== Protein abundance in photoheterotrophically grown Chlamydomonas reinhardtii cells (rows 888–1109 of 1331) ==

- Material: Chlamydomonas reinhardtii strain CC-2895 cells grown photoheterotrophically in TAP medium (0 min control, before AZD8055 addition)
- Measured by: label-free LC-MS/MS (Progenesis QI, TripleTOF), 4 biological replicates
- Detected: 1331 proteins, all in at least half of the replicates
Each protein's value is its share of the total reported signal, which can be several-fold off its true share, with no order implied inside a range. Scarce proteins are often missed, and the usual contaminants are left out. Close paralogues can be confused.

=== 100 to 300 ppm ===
gene	accession	protein
CGL31	A8HN94	4a-hydroxytetrahydrobiopterin dehydratase
CHLRE_01g005850v5	A0A2K3E513	Corrinoid adenosyltransferase MMAB
CHLRE_02g085900v5	A8I8K4	Inositol-1-monophosphatase
CHLRE_02g088600v5	A0A2K3E135	ATP citrate synthase
CHLRE_03g146247v5	A0A2K3DVF5	NADH dehydrogenase [ubiquinone] iron-sulfur protein 4, mitochondrial
CHLRE_03g158750v5	A0A2K3DW82	RNA helicase
CHLRE_03g164350v5	A0A2K3DWL6	palmitoyl-protein hydrolase
CHLRE_03g168700v5	A0A2K3DWX2	Phosphoglycolate phosphatase
CHLRE_03g171950v5	A0A2K3DX44	phosphoenolpyruvate carboxylase
CHLRE_03g176100v5	A8IDY8	Uncharacterized protein
CHLRE_03g193850v5	A8IWJ8	Succinate--CoA ligase
CHLRE_03g194350v5	A0A2K3DYI3	Proton pump-interactor 1
CHLRE_03g196900v5	A8IWT7	Uncharacterized protein
CHLRE_04g231124v5	A8JIB8	RNA binding protein
CHLRE_06g278117v5	A0A2K3DNW2	Haloacid dehalogenase
CHLRE_06g293582v5	A0A2K3DQF5	Leucine--tRNA ligase
CHLRE_06g306601v5	A0A2K3DRC8	anthranilate synthase
CHLRE_08g360550v5	A0A2K3DGH0	Copper-containing nitrite reductase
CHLRE_08g362900v5	A0A2K3DGM6	PsbP C-terminal domain-containing protein
CHLRE_09g395350v5	A0A2K3DD83	Uncharacterized protein
CHLRE_09g406200v5	A0A2K3DFA0	proline--tRNA ligase
CHLRE_10g439850v5	A8IIL1	Transmembrane 9 superfamily member
CHLRE_10g440400v5	A8III7	Uncharacterized protein
CHLRE_11g479250v5	A0A2K3D8J9	Uncharacterized protein
CHLRE_12g484700v5	A8JHV4	Uncharacterized protein
CHLRE_12g497350v5	A0A2K3D3G3	Uncharacterized protein
CHLRE_12g503550v5	A8IJL3	2-C-methyl-D-erythritol 2,4-cyclodiphosphate synthase
CHLRE_12g507400v5	A0A2K3D2U0	Long-chain-fatty-acid--CoA ligase
CHLRE_12g522350v5	A8J5U1	Tryptophan--tRNA ligase, cytoplasmic
CHLRE_12g524400v5	A0A2K3D4C8	HP domain-containing protein
CHLRE_12g560300v5	A0A2K3D5I3	RRM domain-containing protein
CHLRE_13g577900v5	A8HTG7	Glycine-rich protein
CHLRE_13g578650v5	A0A2K3D072	NAD(P)-binding domain-containing protein
CHLRE_13g580850v5	A0A2K3D0D2	Large ribosomal subunit protein uL22c
CHLRE_14g615000v5	A0A2K3CXI9	Peptide-methionine (R)-S-oxide reductase
CHLRE_14g619100v5	A0A2K3CXW8	ATP-dependent Clp protease proteolytic subunit
CHLRE_16g651923v5	A0A2K3CSZ6	prolycopene isomerase
CHLRE_16g661900v5	A0A2K3CTK9	ATP-dependent RNA helicase
CHLRE_16g679800v5	A0A2K3CV50	Dienelactone hydrolase domain-containing protein
CHLRE_17g697450v5	A0A2K3CNQ0	Eukaryotic translation initiation factor 3 subunit L
CPLD2	A8IX81	Uncharacterized protein
CRD1	A8ITX0	Copper response defect 1 protein
EZY9	A2PZC0	Zygote-specific Zys3 like protein
FAP224	A8IP37	Flagellar associated protein
GGH2	A8HVE0	Folate gamma-glutamyl hydrolase
HemA	Q9FPR7	Glutamyl-tRNA reductase
MME6	A8HYN3	NADP-dependent malic enzyme
MMP3	A8IZV1	Matrix metalloproteinase
REP27	A1YSB4	Photosystem-II repair protein
SHKG1	A8JH48	3-phosphoshikimate 1-carboxyvinyltransferase
SNE6	A8J9S9	UDP-glucose 4-epimerase
TRXo	Q84XS0	Thioredoxin o

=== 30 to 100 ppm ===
gene name	protein id	description
ATPvC	A8HYU2	V-type proton ATPase subunit C
ATS2	A8I3V3	ATP-sulfurylase
CDJ1	Q66YD3	Chloroplast DnaJ-like protein 1
CGL43	A8J2S3	RNA binding protein
ch1	Q39576	Histone H1
chlB	P36437	Light-independent protochlorophyllide reductase subunit B
CHLRE_01g001550v5	A0A2K3E4Q0	Translation initiation factor IF-3
CHLRE_01g005050v5	A8JFZ2	Golgi apparatus protein 1
CHLRE_01g011500v5	A0A2K3E5K0	MPN domain-containing protein
CHLRE_01g028250v5	A8HQA9	Serine aminopeptidase S33 domain-containing protein
CHLRE_01g029750v5	A0A2K3E6L7	adenylate kinase
CHLRE_01g034000v5	A0A2K3E702	Importin N-terminal domain-containing protein
CHLRE_01g054150v5	A0A2K3E888	Thioredoxin reductase
CHLRE_02g074100v5	A0A2K3E004	Uncharacterized protein
CHLRE_02g079550v5	A0A2K3E0G2	Dynamin-related GTPase
CHLRE_02g079600v5	A0A2K3E0H7	phenylalanine--tRNA ligase
CHLRE_02g083600v5	A8I882	Obg-like ATPase 1
CHLRE_02g087600v5	A0A2K3E133	Uncharacterized protein
CHLRE_02g087950v5	A0A2K3E124	methionine--tRNA ligase
CHLRE_02g092400v5	A0A2K3E1D1	NTF2 domain-containing protein
CHLRE_02g097800v5	A0A2K3E226	ABC transporter, multidrug resistance associated protein
CHLRE_02g098250v5	A8I247	DUF2470 domain-containing protein
CHLRE_02g108900v5	A8I3M2	EF-hand domain-containing protein
CHLRE_02g114450v5	A8I2V7	Uncharacterized protein
CHLRE_02g119900v5	A0A2K3E3Q4	Peptidase C1A papain C-terminal domain-containing protein
CHLRE_02g142351v5	A0A2K3E434	Thioredoxin domain-containing protein
CHLRE_03g156250v5	A0A2K3DW14	Ysc84 actin-binding domain-containing protein
CHLRE_03g158800v5	A0A2K3DW83	S-formylglutathione hydrolase
CHLRE_03g180250v5	A8IDE6	Myo-inositol-1-phosphate synthase
CHLRE_03g182050v5	A8JH58	Long-chain-fatty-acid--CoA ligase
CHLRE_03g185500v5	A0A2K3DY21	Inositol hexakisphosphate and diphosphoinositol-pentakisphosphate kinase
CHLRE_03g190400v5	A0A2K3DYB1	Uncharacterized protein
CHLRE_03g194250v5	A0A2K3DYK1	Ubiquitin carboxyl-terminal hydrolase
CHLRE_03g199150v5	A0A2K3DZJ9	NAD-dependent epimerase/dehydratase domain-containing protein
CHLRE_03g207713v5	A0A2K3DZS6	isoamylase
CHLRE_04g220200v5	A0A2K3DU67	RCK N-terminal domain-containing protein
CHLRE_05g238650v5	A0A2K3DT03	Pherophorin domain-containing protein
CHLRE_05g241450v5	A0A2K3DT85	SRP54-type proteins GTP-binding domain-containing protein
CHLRE_06g250800v5	A0A2K3DLY3	WW domain-containing protein
CHLRE_06g252850v5	A0A2K3DM22	Uncharacterized protein
CHLRE_06g259150v5	A0A2K3DML6	Elongation factor Tu
CHLRE_06g261800v5	A0A2K3DMS7	Uncharacterized protein
CHLRE_06g274650v5	A0A2K3DNJ3	NAD(P)-binding domain-containing protein
CHLRE_06g278125v5	A0A2K3DNX1	Uncharacterized protein
CHLRE_06g279400v5	A8J1Y2	Carboxypeptidase
CHLRE_06g281800v5	A8J230	Uncharacterized protein
CHLRE_06g282000v5	A0A2K3DPP7	starch synthase
CHLRE_06g283200v5	A0A2K3DPS8	SET domain-containing protein
CHLRE_06g296250v5	A0A2K3DQL0	Lysine--tRNA ligase
CHLRE_06g298600v5	A0A2K3DQT1	MYND-type domain-containing protein
CHLRE_06g308450v5	A0A2K3DRH6	Uncharacterized protein
CHLRE_06g308850v5	A0A2K3DRI2	Uncharacterized protein
CHLRE_06g310750v5	A0A2K3DRN1	Coatomer subunit gamma
CHLRE_07g326950v5	A0A2K3DJL0	tRNA-binding domain-containing protein
CHLRE_07g332450v5	A8IGU4	Thiamine pyrimidine synthase
CHLRE_07g333150v5	A0A2K3DK07	Uncharacterized protein
CHLRE_07g339050v5	A8ITH3	Uncharacterized protein
CHLRE_07g341550v5	A8ITQ1	p23 co-chaperone of HSP90 system
CHLRE_07g342250v5	A0A2K3DKL0	Prefoldin subunit 2
CHLRE_07g352650v5	A0A2K3DLE6	RRM domain-containing protein
CHLRE_07g353550v5	A0A2K3DLH8	SUI1 domain-containing protein
CHLRE_08g360950v5	A0A2K3DGG7	Uncharacterized protein
CHLRE_08g375900v5	A0A2K3DHP9	Eukaryotic translation initiation factor 2A
CHLRE_08g378000v5	A0A2K3DHU8	DFDF domain-containing protein
CHLRE_08g378850v5	A0A2K3DHX3	ribose-phosphate diphosphokinase
CHLRE_08g384750v5	A0A2K3DIB0	Alpha-amylase
CHLRE_09g386735v5	A0A2K3DCF4	Acetyltransferase component of pyruvate dehydrogenase complex
CHLRE_09g391949v5	A0A2K3DE86	U2 snRNP auxiliary factor large subunit
CHLRE_09g393450v5	A0A2K3DDB9	FAS1 domain-containing protein
CHLRE_09g394550v5	A0A2K3DD97	ribose-phosphate diphosphokinase
CHLRE_09g395250v5	A0A2K3DD80	Cilia- and flagella-associated protein 36
CHLRE_09g398067v5	A0A2K3DES1	Peptidylprolyl isomerase
CHLRE_09g401515v5	A0A2K3DF08	FAD-binding FR-type domain-containing protein
CHLRE_09g401900v5	A0A2K3DCR6	VWFA domain-containing protein
CHLRE_09g406983v5	A0A2K3DFC4	CobW C-terminal domain-containing protein
CHLRE_09g407600v5	A0A2K3DFF7	Thiaminase-2/PQQC domain-containing protein
CHLRE_09g408300v5	A0A2K3DFE9	Uncharacterized protein
CHLRE_09g409350v5	A0A2K3DFI2	Uncharacterized protein
CHLRE_09g416850v5	A0A2K3DG19	Rhodanese domain-containing protein
CHLRE_10g441200v5	A0A2K3DAI3	HTH La-type RNA-binding domain-containing protein
CHLRE_10g441400v5	A0A2K3DAI9	Nop domain-containing protein
CHLRE_10g447100v5	A0A2K3DAY3	Mitochondrial glycoprotein
CHLRE_10g452450v5	A0A2K3DB95	Uncharacterized protein
CHLRE_10g456100v5	Q19VH5	NAD(P)H dehydrogenase (quinone)
CHLRE_11g467612v5	A0A2K3D7F7	Arsenite methyltransferase
CHLRE_11g467640v5	A8JA22	Uncharacterized protein
CHLRE_11g469150v5	A8JC54	Uncharacterized protein
CHLRE_11g477850v5	A0A2K3D8G2	Uncharacterized protein
CHLRE_11g481500v5	A0A2K3D8R8	Uncharacterized protein
CHLRE_12g494800v5	A0A2K3D202	Uncharacterized protein
CHLRE_12g503450v5	A8IJK6	Uncharacterized protein
CHLRE_12g507150v5	A0A2K3D2W6	Uncharacterized protein
CHLRE_12g508500v5	A8IKB4	Peptidase M20 dimerisation domain-containing protein
CHLRE_12g511850v5	A0A2K3D2I5	Protein kinase domain-containing protein
CHLRE_12g533351v5	A0A2K3D4Y8	Uncharacterized protein
CHLRE_12g541550v5	A0A2K3D6V3	Ysc84 actin-binding domain-containing protein
CHLRE_13g565850v5	A0A2K3CZA0	Coatomer subunit alpha
CHLRE_13g576760v5	A0A2K3D023	Uncharacterized protein
CHLRE_13g578451v5	A0A2K3D070	leucine--tRNA ligase
CHLRE_13g586050v5	A0A2K3D0R0	Thioredoxin domain-containing protein
CHLRE_13g603850v5	A0A2K3D1B5	Uncharacterized protein
CHLRE_14g612800v5	A0A2K3CXC8	Uncharacterized protein
CHLRE_14g616100v5	A0A2K3CXM5	FK506-binding protein
CHLRE_14g617826v5	Q6QAY4	Mitochondrial NADH:ubiquinone oxidoreductase 23 kDa subunit
CHLRE_14g624201v5	A0A2K3CY77	Thioredoxin domain-containing protein
CHLRE_14g633750v5	A0A2K3CZ10	TOG domain-containing protein
CHLRE_15g639150v5	A0A2K3CWR6	Mitochondrial proton/calcium exchanger protein
CHLRE_15g641000v5	A0A2K3CWV1	RanBD1 domain-containing protein
CHLRE_16g659900v5	A8J8M4	Uncharacterized protein
CHLRE_16g662600v5	A0A2K3CTN0	Uncharacterized protein
CHLRE_16g665400v5	A0A2K3CTT9	Small nuclear ribonucleoprotein Sm D1
CHLRE_16g675450v5	A0A2K3CVF2	Short-chain dehydrogenase/reductase
CHLRE_16g682800v5	A0A2K3CUY2	Uncharacterized protein
CHLRE_16g682900v5	A0A2K3CUY0	ATP-dependent Clp protease proteolytic subunit
CHLRE_16g687294v5	A8JA70	Ferredoxin thioredoxin reductase, variable chain
CHLRE_16g687300v5	A0A2K3CUL8	Uncharacterized protein
CHLRE_16g691450v5	A0A2K3CSK3	Uncharacterized protein
CHLRE_17g706800v5	A8IRB7	Isochorismatase-like domain-containing protein
CHLRE_17g708300v5	A0A2K3CPH2	PCI domain-containing protein
CHLRE_17g722150v5	A0A2K3CQF4	3-ketoacyl-CoA synthase
CHLRE_17g722750v5	A8J6H7	Uncharacterized protein
CHLRE_17g722851v5	A0A2K3CQF2	Uncharacterized protein
CHLRE_17g724200v5	A0A2K3CQH8	Lupus La protein
CHLRE_17g726850v5	A0A2K3CQP7	TROVE domain-containing protein
CHLRE_17g746597v5	A0A2K3CS35	Carboxypeptidase
CHLRE_19g750547v5	A0A2K3CNE8	NADH:ubiquinone reductase (non-electrogenic)
CLPR3	A8IH07	ATP-dependent Clp protease proteolytic subunit
COPB2	A8JGS8	Coatomer subunit beta'
CPLD31	A8JDW2	TPM domain-containing protein
CPLD38	A8JD41	Uncharacterized protein
CYB5_1	A8J8L3	Cytochrome b5 protein
CYN26	A8IE53	Peptidyl-prolyl cis-trans isomerase, cyclophilin-type
EIF1A	A8I4H4	Eukaryotic initiation factor
EIF2G	A8I232	Eukaryotic initiation factor
EIF3E	A8JGK5	Eukaryotic translation initiation factor 3 subunit E
EIF3K	A8JHW7	Eukaryotic translation initiation factor 3 subunit K
EIF6A	A8HUE0	Eukaryotic translation initiation factor 6
ELI4	A8J0S5	Early light-inducible protein
FBA2	A8I9H5	Fructose-1,6-bisphosphate aldolase
FOX1	Q8LL91	Ferroxidase-like protein
GSH1	A8IA77	Gamma-glutamylcysteine synthetase
GTS1	A8JF35	Gln-glu non-discriminatory tRNA synthetase
GUN4	A8I5N5	Tetrapyrrole-binding protein
IPA1	A8J9Q1	Importin subunit alpha
MAPK6	A8IKD6	Mitogen-activated protein kinase
MGO1	A8J073	Mago nashi-like protein
MIP1	Q5VLJ9	Aquaporin, glycerol transport activity
NUO21	Q6UP28	NADH:ubiquinone oxidoreductase 13 kDa subunit
NUO6	A8ICJ1	NADH dehydrogenase [ubiquinone] flavoprotein 1, mitochondrial
NUO8	Q6V9B1	NADH:ubiquinone oxidoreductase subunit 8
NUOB10	Q6V505	Putative NADH:ubiquinone oxidoreductase 17.8 kDa subunit
NUOB14	Q6UKY9	NADH:ubiquinone oxidoreductase B14 subunit
OTA1	A8JFR4	Ornithine aminotransferase
OTC1	A8ILJ9	Ornithine carbamoyltransferase
PBB1	A8ICB3	Proteasome subunit beta
PFK2	A8IYM0	Phosphofructokinase family protein
PLAP10	A8IRT4	Plastid lipid associated protein
PMA2	Q93Z22	Plasma membrane ATPase
PRPL18	A8HNJ8	Plastid ribosomal protein L18
PRX4	A8I7V2	Peroxiredoxin type II
PRX5	A8HPG8	Peroxiredoxin, type II
RBM8A	A8J5G1	RNA binding motif protein
RPN9	A8IW48	26S proteasome regulatory subunit
RPT2	A8IHB3	26S proteasome regulatory subunit
SEC23A	A8JH39	Protein transport protein SEC23
SPS1p	D5LAU0	thermospermine synthase
STA11	A8JH52	4-alpha-glucanotransferase
TEF13	A8JHG4	Cyanobacterial aminoacyl-tRNA synthetase CAAD domain-containing protein
VLE	A9ZNH0	Subtilase-like serine protease
ZDS1	A8I647	Zeta-carotene desaturase